Title: Bone morphogenetic protein 8B (BMP8B) in Homo sapiens

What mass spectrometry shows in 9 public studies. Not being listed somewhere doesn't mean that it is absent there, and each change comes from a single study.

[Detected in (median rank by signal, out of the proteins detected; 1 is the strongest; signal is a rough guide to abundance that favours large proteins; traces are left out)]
NT2-D1 cells  #1700 of 4800 (1 study)
NCI-H660 cells  #2700 of 9500 (1 study)
THP-1 cells  #3800 of 6400 (3 studies, 2600 to 4100)
THP-1 macrophages  #3400 of 4900 (1 study)
OPM-2 cells  #4800 of 8100 (1 study)

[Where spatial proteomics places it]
endoplasmic reticulum (UniProt gives secreted)  THP-1 cells

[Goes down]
40 nM bis-HTE-dd-cGAMP for 18 h vs untreated [human THP-1 monocytic cells]: 1.9x (n=4)